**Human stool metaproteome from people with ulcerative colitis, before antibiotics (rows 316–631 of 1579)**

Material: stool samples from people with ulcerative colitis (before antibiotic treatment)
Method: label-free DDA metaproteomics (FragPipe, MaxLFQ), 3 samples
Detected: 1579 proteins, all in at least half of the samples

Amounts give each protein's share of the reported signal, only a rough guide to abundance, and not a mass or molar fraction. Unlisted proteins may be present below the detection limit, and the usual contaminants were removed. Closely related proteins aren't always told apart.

| gene or accession | protein name | abundance (ppm) | found in |
| --- | --- | --- | --- |
| MGYG000235076_00136 | Acyl-CoA dehydrogenase, short-chain specific | 360 | 2/3 |
| PLA2G2A | Phospholipase A2, membrane associated | 360 | 2/3 |
| TKT | Transketolase | 360 | 2/3 |
| MGYG000068846_00815 | Putative aminotransferase/MSMEI_6121 | 360 | 3/3 |
| MGYG000248448_00520 | Elongation factor Tu | 360 | 2/3 |
| FHL1 | Four and a half LIM domains protein 1 | 350 | 2/3 |
| MGYG000156636_00332 | Glycerol dehydratase large subunit | 350 | 3/3 |
| MGYG000007831_02541 | Chaperone protein DnaK | 350 | 2/3 |
| MGYG000099128_00613 | Hydroxylamine reductase | 350 | 3/3 |
| CEACAM7 | Cell adhesion molecule CEACAM7 | 350 | 3/3 |
| MGYG000242787_02102 | Ketol-acid reductoisomerase (NAD(+)) | 350 | 3/3 |
| CD177 | CD177 antigen | 350 | 2/3 |
| PRG2 | Bone marrow proteoglycan | 350 | 3/3 |
| AMY1B | Alpha-amylase 1B | 340 | 3/3 |
| MGYG000005943_01180 | hypothetical protein | 340 | 2/3 |
| MGYG000257123_00933 | Glyceraldehyde-3-phosphate dehydrogenase | 340 | 2/3 |
| HBB | Hemoglobin subunit beta | 340 | 2/3 |
| ALDOA | Fructose-bisphosphate aldolase A | 340 | 2/3 |
| MGYG000128956_00239 | Oligopeptide-binding protein OppA | 340 | 2/3 |
| IGHV3OR16-12 | Immunoglobulin heavy variable 3/OR16-12 (non-functional) | 340 | 3/3 |
| MGYG000211768_01027 | Elongation factor Tu | 340 | 2/3 |
| MGYG000160476_03011 | Malate dehydrogenase | 340 | 3/3 |
| MGYG000029334_01165 | Butanoate coenzyme A-transferase | 340 | 3/3 |
| BST1 | ADP-ribosyl cyclase/cyclic ADP-ribose hydrolase 2 | 340 | 3/3 |
| MGYG000047287_00722 | Polyribonucleotide nucleotidyltransferase | 340 | 3/3 |
| MGYG000118150_01025 | Crotonobetainyl-CoA dehydrogenase | 330 | 2/3 |
| MGYG000004719_00133 | Acetyl-CoA acetyltransferase | 330 | 3/3 |
| MGYG000005552_01135 | Enolase | 330 | 2/3 |
| MGYG000064348_01375 | hypothetical protein | 330 | 2/3 |
| MGYG000047728_00517 | Phosphoenolpyruvate carboxykinase (ATP) | 330 | 2/3 |
| PTPRC | Receptor-type tyrosine-protein phosphatase C | 330 | 2/3 |
| MGYG000026324_00332 | hypothetical protein | 330 | 2/3 |
| MGYG000279159_01777 | hypothetical protein | 330 | 3/3 |
| MUC13 | Mucin-13 | 330 | 3/3 |
| VTN | Vitronectin | 330 | 2/3 |
| MYH6 | Myosin-6 | 330 | 3/3 |
| MGYG000035402_00831 | D-galactose-binding periplasmic protein | 320 | 3/3 |
| MGYG000051956_01860 | 60 kDa chaperonin | 320 | 3/3 |
| MGYG000012571_02041 | hypothetical protein | 310 | 2/3 |
| MGYG000048889_02532 | NAD-specific glutamate dehydrogenase | 310 | 3/3 |
| MGYG000163228_00815 | Ribose import binding protein RbsB | 310 | 3/3 |
| MGYG000142610_00683 | Succinate-semialdehyde dehydrogenase (acetylating) | 310 | 3/3 |
| MGYG000006657_01684 | 2,3-bisphosphoglycerate-independent phosphoglycerate mutase | 310 | 3/3 |
| MGYG000009961_00181 | Aldehyde oxidoreductase | 310 | 2/3 |
| MGYG000051598_01589 | NAD-specific glutamate dehydrogenase | 310 | 3/3 |
| OLFM4 | Olfactomedin-4 | 310 | 2/3 |
| FTH1 | Ferritin heavy chain | 310 | 3/3 |
| MGYG000210277_00244 | Pyruvate, phosphate dikinase | 310 | 3/3 |
| CTSS | Cathepsin S | 310 | 3/3 |
| MGYG000068560_00263 | Phosphoserine aminotransferase | 310 | 2/3 |
| MGYG000127146_01049 | 60 kDa chaperonin | 310 | 3/3 |
| TMEM30A | Cell cycle control protein 50A | 300 | 2/3 |
| MGYG000045545_02566 | Triosephosphate isomerase | 300 | 3/3 |
| MGYG000010835_01383 | Ketol-acid reductoisomerase (NAD(+)) | 300 | 2/3 |
| MGYG000055261_01783 | 5-methyltetrahydrofolate:corrinoid/iron-sulfur protein co-methyltransferase | 300 | 3/3 |
| MGYG000192137_00334 | hypothetical protein | 300 | 3/3 |
| MGYG000009558_01077 | hypothetical protein | 300 | 2/3 |
| MGYG000195540_03489 | Malate dehydrogenase | 300 | 2/3 |
| GPD2 | Glycerol-3-phosphate dehydrogenase, mitochondrial | 300 | 2/3 |
| NCSTN | Nicastrin | 300 | 2/3 |
| MGYG000054453_02633 | hypothetical protein | 290 | 2/3 |
| MGYG000282487_00531 | Glucose-6-phosphate isomerase | 290 | 2/3 |
| CP | Ceruloplasmin | 290 | 2/3 |
| MGYG000029491_01496 | Malate dehydrogenase | 290 | 3/3 |
| MGYG000232641_01419 | Inosine-5'-monophosphate dehydrogenase | 290 | 3/3 |
| MGYG000234302_01422 | 60 kDa chaperonin | 290 | 3/3 |
| MGYG000212416_00416 | Ketol-acid reductoisomerase (NADP(+)) | 290 | 2/3 |
| MGYG000161328_02494 | Transcription-repair-coupling factor | 290 | 2/3 |
| GPI | Glucose-6-phosphate isomerase | 290 | 2/3 |
| MGYG000188963_00677 | Acyl-CoA dehydrogenase, short-chain specific | 290 | 2/3 |
| MGYG000106598_01962 | Elongation factor Tu-A | 290 | 2/3 |
| MGYG000028500_00348 | Acetate kinase | 290 | 3/3 |
| MGYG000044743_00476 | Phosphoenolpyruvate carboxykinase (ATP) | 290 | 2/3 |
| MGYG000282233_00658 | NADP-specific glutamate dehydrogenase | 290 | 2/3 |
| MGYG000039371_01665 | Glucose-6-phosphate isomerase | 280 | 3/3 |
| SERPINC1 | Antithrombin-III | 280 | 3/3 |
| TF | Serotransferrin | 280 | 2/3 |
| MGYG000174905_00949 | hypothetical protein | 280 | 2/3 |
| MGYG000036520_02030 | Triosephosphate isomerase | 280 | 2/3 |
| CYBB | NADPH oxidase 2 | 280 | 2/3 |
| ARL8B | ADP-ribosylation factor-like protein 8B | 280 | 2/3 |
| IGLV7-46 | Immunoglobulin lambda variable 7-46 | 280 | 2/3 |
| MGYG000083894_00254 | Pyruvate, phosphate dikinase | 280 | 3/3 |
| MGYG000074077_01748 | Bifunctional purine biosynthesis protein PurH | 280 | 2/3 |
| PLEK | Pleckstrin | 280 | 2/3 |
| MGYG000000077_01502 | Propanediol dehydratase small subunit | 280 | 3/3 |
| MGYG000007862_00283 | PTS system mannose-specific EIID component | 280 | 3/3 |
| FCAR | Immunoglobulin alpha Fc receptor | 280 | 2/3 |
| ACADVL | Very long-chain specific acyl-CoA dehydrogenase, mitochondrial | 280 | 2/3 |
| MGYG000045823_01618 | Glutamate decarboxylase | 280 | 2/3 |
| MGYG000014436_00225 | Succinate-semialdehyde dehydrogenase (acetylating) | 270 | 3/3 |
| MGYG000209772_01767 | 5-dehydro-2-deoxygluconokinase | 270 | 3/3 |
| TSPAN8 | Tetraspanin-8 | 270 | 2/3 |
| SERPINB1 | Leukocyte elastase inhibitor | 270 | 3/3 |
| MGYG000120483_01050 | hypothetical protein | 270 | 2/3 |
| MGYG000046461_01440 | hypothetical protein | 270 | 2/3 |
| MGYG000287107_00882 | Pyruvate, phosphate dikinase | 270 | 3/3 |
| HSPA5 | Endoplasmic reticulum chaperone BiP | 270 | 3/3 |
| MGYG000162845_01151 | hypothetical protein | 270 | 2/3 |
| MGYG000234983_01633 | Uronate isomerase | 270 | 3/3 |
| MGYG000245413_00780 | Elongation factor Tu-B | 270 | 2/3 |
| MGYG000008540_02911 | hypothetical protein | 270 | 3/3 |
| MGYG000272188_00251 | Error-prone DNA polymerase | 260 | 2/3 |
| MGYG000043254_01882 | Ketol-acid reductoisomerase (NAD(+)) | 260 | 2/3 |
| MGYG000028005_00886 | hypothetical protein | 260 | 3/3 |
| MGYG000129317_01099 | Multiple sugar-binding periplasmic receptor ChvE | 260 | 2/3 |
| MEP1A | Meprin A subunit alpha | 260 | 3/3 |
| MGYG000006222_01585 | Glyceraldehyde-3-phosphate dehydrogenase | 260 | 2/3 |
| MGYG000064994_00814 | 60 kDa chaperonin | 260 | 3/3 |
| MGYG000212190_00392 | hypothetical protein | 250 | 2/3 |
| EPHX1 | Epoxide hydrolase 1 | 250 | 2/3 |
| MYL1 | Myosin light chain 1/3, skeletal muscle isoform | 250 | 2/3 |
| MGYG000064593_00759 | Purine nucleoside phosphorylase DeoD-type | 250 | 2/3 |
| MGYG000269277_02540 | Uronate isomerase | 250 | 2/3 |
| MGYG000223809_01593 | 1,3-beta-galactosyl-N-acetylhexosamine phosphorylase | 250 | 2/3 |
| MGYG000124463_00672 | Acetate kinase | 250 | 3/3 |
| MGYG000158302_01884 | hypothetical protein | 250 | 2/3 |
| MGYG000122827_02339 | Phosphoglycerate kinase | 250 | 3/3 |
| MGYG000043519_00024 | hypothetical protein | 250 | 2/3 |
| MGYG000003427_00731 | hypothetical protein | 250 | 2/3 |
| MGYG000005142_01120 | Phosphoenolpyruvate carboxykinase (ATP) | 250 | 2/3 |
| MGYG000127805_01776 | Ketol-acid reductoisomerase (NAD(+)) | 250 | 2/3 |
| S100A6 | Protein S100-A6 | 250 | 2/3 |
| MGYG000142730_01030 | L-fucose mutarotase | 250 | 3/3 |
| MGYG000280119_01566 | hypothetical protein | 250 | 3/3 |
| MGYG000157801_00292 | Phosphate acetyltransferase | 240 | 3/3 |
| MGYG000130800_01349 | Phosphoenolpyruvate carboxykinase (ATP) | 240 | 3/3 |
| DEFA4 | Defensin alpha 4 | 240 | 2/3 |
| MGYG000105665_00870 | Acyl-CoA dehydrogenase, short-chain specific | 240 | 2/3 |
| CHI3L1 | Chitinase-3-like protein 1 | 240 | 2/3 |
| MGYG000097940_00345 | Branched-chain-amino-acid aminotransferase | 240 | 3/3 |
| MGYG000202054_01538 | Elongation factor Tu | 240 | 2/3 |
| MGYG000134325_02757 | hypothetical protein | 240 | 2/3 |
| MGYG000138684_01437 | hypothetical protein | 240 | 2/3 |
| MGYG000224167_00857 | Trehalose import ATP-binding protein SugC | 240 | 2/3 |
| MGYG000164417_00612 | Acetate kinase | 240 | 3/3 |
| MGYG000049578_01339 | hypothetical protein | 230 | 3/3 |
| MGYG000179893_02178 | Short-chain-enoyl-CoA hydratase | 230 | 2/3 |
| MGYG000185045_01228 | Ketol-acid reductoisomerase (NAD(+)) | 230 | 3/3 |
| MGYG000061559_00362 | Flavo-diiron protein FprA1 | 230 | 2/3 |
| DYSF | Dysferlin | 230 | 2/3 |
| MGYG000009066_02151 | Trehalose import ATP-binding protein SugC | 230 | 2/3 |
| HLA-DRB1 | HLA class II histocompatibility antigen, DRB1 beta chain | 230 | 3/3 |
| MGYG000048454_03513 | hypothetical protein | 230 | 3/3 |
| CD59 | CD59 glycoprotein | 230 | 2/3 |
| GDPD3 | Lysophospholipase D GDPD3 | 230 | 3/3 |
| MGYG000096599_00923 | Enolase | 230 | 3/3 |
| MGYG000268427_00653 | Mannosylglucosyl-3-phosphoglycerate phosphatase | 230 | 2/3 |
| MGYG000013620_00644 | Glucose-6-phosphate isomerase | 230 | 2/3 |
| MGYG000061559_01050 | Pyruvate, phosphate dikinase | 230 | 3/3 |
| MGYG000165432_01476 | hypothetical protein | 230 | 3/3 |
| MGYG000073226_01288 | hypothetical protein | 230 | 2/3 |
| MGYG000013498_00462 | Heme-binding protein A | 230 | 2/3 |
| MGYG000004941_01317 | Protein FixA | 230 | 3/3 |
| MGYG000227042_00842 | hypothetical protein | 230 | 3/3 |
| FTL | Ferritin light chain | 230 | 3/3 |
| MGYG000018320_00683 | Phosphoenolpyruvate carboxykinase (ATP) | 230 | 3/3 |
| MGYG000072915_01379 | NADP-specific glutamate dehydrogenase | 230 | 2/3 |
| MGYG000114900_00136 | Methylmalonyl-CoA mutase large subunit | 230 | 2/3 |
| MGYG000005150_00107 | hypothetical protein | 220 | 3/3 |
| CTSD | Cathepsin D | 220 | 3/3 |
| MGYG000111122_01606 | 60 kDa chaperonin | 220 | 2/3 |
| MGYG000008048_02182 | Glucose-6-phosphate isomerase | 220 | 3/3 |
| MGYG000132428_00943 | Acetate kinase | 220 | 2/3 |
| MGYG000204177_02438 | hypothetical protein | 220 | 2/3 |
| MGYG000003786_00668 | Aspartate-semialdehyde dehydrogenase 2 | 220 | 2/3 |
| MGYG000113523_01933 | Glucose/galactose-binding lipoprotein | 220 | 3/3 |
| IGKV4-1 | Immunoglobulin kappa variable 4-1 | 220 | 2/3 |
| MGYG000112237_01741 | NAD-specific glutamate dehydrogenase | 220 | 2/3 |
| MGYG000191024_00637 | Chaperone protein DnaK | 220 | 2/3 |
| MGYG000008642_00282 | Glutathione-binding protein GsiB | 220 | 2/3 |
| MGYG000227347_01095 | Butanoate coenzyme A-transferase | 220 | 2/3 |
| P4HB | Protein disulfide-isomerase | 220 | 2/3 |
| ERP44 | Endoplasmic reticulum resident protein 44 | 220 | 2/3 |
| IFITM2 | Interferon-induced transmembrane protein 2 | 220 | 2/3 |
| MGYG000187779_00201 | 60 kDa chaperonin | 220 | 3/3 |
| MGYG000030038_00281 | Xylose isomerase | 220 | 2/3 |
| MGYG000015510_01082 | Enolase | 220 | 2/3 |
| MGYG000271573_01818 | Acryloyl-CoA reductase electron transfer subunit gamma | 210 | 2/3 |
| MGYG000275161_02125 | Phosphoserine aminotransferase | 210 | 2/3 |
| MGYG000270213_01227 | Methylthioribulose-1-phosphate dehydratase | 210 | 2/3 |
| MGYG000015388_00861 | Transaldolase | 210 | 3/3 |
| MGYG000036384_00250 | L-fucose mutarotase | 210 | 2/3 |
| MGYG000115616_00830 | Elongation factor G | 210 | 3/3 |
| MGYG000276929_00733 | Xylulose-5-phosphate/fructose-6-phosphate phosphoketolase | 210 | 2/3 |
| MGYG000058230_03897 | Reverse rubrerythrin-1 | 210 | 2/3 |
| MGYG000234983_01145 | Aspartate-semialdehyde dehydrogenase | 210 | 2/3 |
| MGYG000178015_01627 | hypothetical protein | 210 | 3/3 |
| MGYG000016730_01606 | 60 kDa chaperonin | 210 | 3/3 |
| MGYG000082683_01116 | hypothetical protein | 210 | 2/3 |
| EPCAM | Epithelial cell adhesion molecule | 210 | 2/3 |
| MGYG000036983_01368 | Xylose isomerase | 210 | 3/3 |
| MGYG000091720_00361 | Putative thiazole biosynthetic enzyme | 200 | 3/3 |
| SERPING1 | Plasma protease C1 inhibitor | 200 | 3/3 |
| MGYG000224145_01403 | Carbon monoxide dehydrogenase 1 | 200 | 2/3 |
| MGYG000011416_01524 | Butanoate coenzyme A-transferase | 200 | 2/3 |
| MGYG000046540_01068 | Branched-chain-amino-acid aminotransferase | 200 | 2/3 |
| MGYG000286625_03743 | Phosphoserine aminotransferase | 200 | 3/3 |
| GLUD1 | Glutamate dehydrogenase 1, mitochondrial | 200 | 2/3 |
| MGYG000002693_01978 | Acyl-CoA dehydrogenase, short-chain specific | 200 | 3/3 |
| MGYG000220225_00758 | NADP-specific glutamate dehydrogenase | 200 | 2/3 |
| MGYG000289056_00894 | Carbon monoxide dehydrogenase/acetyl-CoA synthase subunit alpha | 200 | 2/3 |
| MGYG000014236_03526 | Pyridoxal 5'-phosphate synthase subunit PdxS | 200 | 2/3 |
| MGYG000048504_01004 | Adenylosuccinate synthetase | 200 | 2/3 |
| MGYG000081435_02003 | Phosphoenolpyruvate carboxykinase (ATP) | 200 | 2/3 |
| MGYG000111254_01821 | Glucose/galactose-binding lipoprotein | 200 | 3/3 |
| ITIH4 | Inter-alpha-trypsin inhibitor heavy chain H4 | 200 | 2/3 |
| MGYG000073074_02750 | HTH-type transcriptional activator RhaR | 200 | 2/3 |
| MGYG000188923_01422 | Pyruvate synthase | 200 | 2/3 |
| MGYG000084592_00176 | Reverse rubrerythrin-1 | 200 | 3/3 |
| MGYG000246453_01714 | Phosphoserine aminotransferase | 200 | 2/3 |
| MGYG000063012_00133 | Chaperone protein DnaK | 200 | 2/3 |
| MGYG000287638_00939 | Enolase | 200 | 3/3 |
| MGYG000044657_02439 | Glucose/galactose-binding lipoprotein | 200 | 2/3 |
| MGYG000022097_00815 | hypothetical protein | 190 | 2/3 |
| IGHV4-28 | Immunoglobulin heavy variable 4-28 | 190 | 2/3 |
| ACTN2 | Alpha-actinin-2 | 190 | 3/3 |
| VDAC2 | Non-selective voltage-gated ion channel VDAC2 | 190 | 3/3 |
| MGYG000162030_02760 | Phosphoglycerate kinase | 190 | 3/3 |
| MGYG000174610_00356 | Acryloyl-CoA reductase electron transfer subunit gamma | 190 | 2/3 |
| MGYG000176070_01629 | Phosphate acetyltransferase | 190 | 2/3 |
| MGYG000009813_01472 | Triosephosphate isomerase | 190 | 3/3 |
| MGYG000058181_04871 | Fructose-bisphosphate aldolase | 190 | 2/3 |
| MGYG000005497_01307 | Methylmalonyl-CoA mutase large subunit | 190 | 2/3 |
| MGYG000017899_01894 | 60 kDa chaperonin | 190 | 3/3 |
| MGYG000197126_01732 | Glucose-6-phosphate isomerase | 190 | 2/3 |
| MGYG000033545_01811 | Bifunctional purine biosynthesis protein PurH | 190 | 2/3 |
| MGYG000121544_01093 | Aspartate-semialdehyde dehydrogenase 2 | 190 | 3/3 |
| MGYG000023021_00711 | Phosphoenolpyruvate carboxykinase (ATP) | 190 | 2/3 |
| MGYG000243030_01465 | NADP-specific glutamate dehydrogenase | 190 | 2/3 |
| MGYG000000623_00393 | hypothetical protein | 190 | 3/3 |
| MGYG000188052_01503 | Purine-binding protein | 180 | 2/3 |
| MGYG000065257_00268 | Choline trimethylamine-lyase | 180 | 3/3 |
| MGYG000035707_02952 | Hydroxypyruvate reductase | 180 | 3/3 |
| GSR | Glutathione reductase, mitochondrial | 180 | 2/3 |
| MUC1 | Mucin-1 | 180 | 3/3 |
| MGYG000015607_01338 | D-galactonate dehydratase | 180 | 2/3 |
| MGYG000151835_00860 | hypothetical protein | 180 | 2/3 |
| MGYG000017334_00619 | D-proline reductase proprotein PrdA | 180 | 2/3 |
| MGYG000153149_01235 | NADP-specific glutamate dehydrogenase | 180 | 3/3 |
| MGYG000007215_01564 | Aspartate carbamoyltransferase | 180 | 3/3 |
| MGYG000221930_01013 | Phosphoenolpyruvate carboxykinase (ATP) | 180 | 3/3 |
| MGYG000159919_00432 | Major outer membrane prolipoprotein Lpp | 180 | 2/3 |
| HLA-B | HLA class I histocompatibility antigen, B alpha chain | 180 | 2/3 |
| MGYG000100070_02471 | 60 kDa chaperonin | 180 | 3/3 |
| MGYG000009449_00292 | (R)-2-hydroxyisocaproyl-CoA dehydratase beta subunit | 180 | 2/3 |
| MGYG000022883_01839 | hypothetical protein | 180 | 3/3 |
| MGYG000056190_00892 | Pyruvate kinase | 180 | 3/3 |
| MGYG000110567_00625 | Pyruvate synthase | 180 | 2/3 |
| MGYG000010771_01745 | putative M18 family aminopeptidase 1 | 180 | 2/3 |
| MGYG000194417_03043 | Chaperone protein DnaK | 180 | 3/3 |
| MGYG000263894_00643 | Aspartate-semialdehyde dehydrogenase | 180 | 3/3 |
| MGYG000000574_03401 | Propanediol utilization protein PduA | 180 | 2/3 |
| REG3A | Regenerating islet-derived protein 3-alpha | 180 | 2/3 |
| MGYG000138684_02502 | Carbon monoxide dehydrogenase/acetyl-CoA synthase subunit alpha | 180 | 3/3 |
| MGYG000214951_02577 | Acetyl-CoA acetyltransferase | 180 | 2/3 |
| MGYG000225357_01355 | Purine nucleoside phosphorylase DeoD-type | 180 | 2/3 |
| MGYG000045430_01436 | hypothetical protein | 180 | 3/3 |
| MGYG000117776_02146 | Phosphoglycerate kinase | 170 | 3/3 |
| MGYG000007956_00354 | 2-dehydro-3-deoxygluconokinase | 170 | 2/3 |
| MGYG000022100_00967 | hypothetical protein | 170 | 2/3 |
| MGYG000039829_03175 | HTH-type transcriptional repressor PurR | 170 | 3/3 |
| MYH1 | Myosin-1 | 170 | 3/3 |
| VAT1 | Synaptic vesicle membrane protein VAT-1 homolog | 170 | 2/3 |
| MGYG000002409_01000 | Inosamine-phosphate amidinotransferase 1 | 170 | 3/3 |
| MGYG000006874_01899 | Succinate-semialdehyde dehydrogenase (acetylating) | 170 | 2/3 |
| MGYG000013249_01560 | Diflavin flavoprotein A 1 | 170 | 2/3 |
| MGYG000129306_01070 | Cysteine synthase | 170 | 2/3 |
| MGYG000160165_01406 | Phosphoglycerate kinase | 170 | 2/3 |
| HBA1 | Hemoglobin subunit alpha | 170 | 2/3 |
| MGYG000171124_01734 | 60 kDa chaperonin | 170 | 2/3 |
| IGHV1-18 | Immunoglobulin heavy variable 1-18 | 170 | 3/3 |
| MGYG000077028_00286 | hypothetical protein | 170 | 2/3 |
| MGYG000016419_00029 | Polyribonucleotide nucleotidyltransferase | 170 | 3/3 |
| MGYG000061237_01117 | Formate--tetrahydrofolate ligase | 170 | 2/3 |
| MGYG000000118_02030 | Chaperone protein DnaK | 170 | 2/3 |
| MGYG000232712_02030 | hypothetical protein | 170 | 3/3 |
| MGYG000269511_00018 | Elongation factor Tu | 170 | 2/3 |
| MGYG000011015_00967 | Propionyl-CoA carboxylase beta chain | 170 | 2/3 |
| HSPA9 | Stress-70 protein, mitochondrial | 170 | 2/3 |
| A1BG | Alpha-1B-glycoprotein | 170 | 2/3 |
| MGYG000192916_00202 | hypothetical protein | 170 | 2/3 |
| MGYG000231825_01466 | Putative thiazole biosynthetic enzyme | 170 | 3/3 |
| C8G | Complement component C8 gamma chain | 170 | 2/3 |
| MGYG000161650_01673 | Purine nucleoside phosphorylase DeoD-type | 170 | 2/3 |
| MGYG000159247_00976 | hypothetical protein | 170 | 3/3 |
| MGYG000003853_00240 | D-tagatose-1,6-bisphosphate aldolase subunit GatY | 170 | 2/3 |
| MGYG000247088_00696 | Mannosylglucosyl-3-phosphoglycerate phosphatase | 170 | 3/3 |
| MGYG000200416_01343 | 5-keto-D-gluconate 5-reductase | 160 | 2/3 |
| MGYG000165099_00805 | Bifunctional purine biosynthesis protein PurH | 160 | 2/3 |
| MGYG000104981_00695 | Chaperone protein DnaK | 160 | 2/3 |
| MGYG000184229_01842 | 2,3-bisphosphoglycerate-independent phosphoglycerate mutase | 160 | 2/3 |
| MGYG000099128_00491 | Oligopeptide-binding protein OppA | 160 | 3/3 |
| MGYG000049910_00820 | Ornithine carbamoyltransferase, catabolic | 160 | 2/3 |
| MGYG000207815_01341 | 3-hydroxybutyryl-CoA dehydrogenase | 160 | 3/3 |
| MGYG000165168_01052 | Pyrimidine-nucleoside phosphorylase | 160 | 2/3 |
| MGYG000182916_02237 | Elongation factor Tu | 160 | 2/3 |
| TTR | Transthyretin | 160 | 2/3 |
| MGYG000077423_01987 | Meso-diaminopimelate D-dehydrogenase | 160 | 2/3 |
| PRDX4 | Peroxiredoxin-4 | 160 | 2/3 |
| MGYG000025596_01664 | Carbon monoxide dehydrogenase 1 | 160 | 2/3 |
| MGYG000116940_00196 | 60 kDa chaperonin | 160 | 2/3 |
| MGYG000074488_00883 | Enolase | 160 | 3/3 |
| MGYG000115859_01762 | Carbon monoxide dehydrogenase/acetyl-CoA synthase subunit alpha | 160 | 3/3 |
| MGYG000054087_01675 | 2,3-bisphosphoglycerate-independent phosphoglycerate mutase | 160 | 2/3 |
| MEP1B | Meprin A subunit beta | 160 | 3/3 |
| MGYG000141508_02480 | hypothetical protein | 160 | 2/3 |
| MGYG000282116_00855 | hypothetical protein | 160 | 2/3 |
| MGYG000019872_00881 | 4-hydroxy-3-methylbut-2-enyl diphosphate reductase | 160 | 2/3 |
| MGYG000188262_00481 | hypothetical protein | 160 | 2/3 |
| MGYG000011691_00325 | L-arabinose isomerase | 160 | 3/3 |
| MGYG000077383_00222 | 60 kDa chaperonin | 160 | 3/3 |
| MGYG000153200_01471 | hypothetical protein | 160 | 2/3 |
| MGYG000004604_00757 | Phosphoglycerate kinase | 160 | 2/3 |
| MGYG000243226_04499 | hypothetical protein | 160 | 2/3 |
| MGYG000028297_01206 | 2-dehydro-3-deoxygluconokinase | 160 | 2/3 |